Neurospora crassa NCU00443 (Ran-specific GTPase-activating protein 1) [U9W553]

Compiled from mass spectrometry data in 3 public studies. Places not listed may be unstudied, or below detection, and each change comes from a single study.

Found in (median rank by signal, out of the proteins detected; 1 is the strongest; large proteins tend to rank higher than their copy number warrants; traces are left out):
- cultured cells — rank 570 of 3200 (2 studies, 350 to 790)
- conidia — rank 700 of 3600 (1 study)
- mycelium — rank 850 of 3600 (1 study)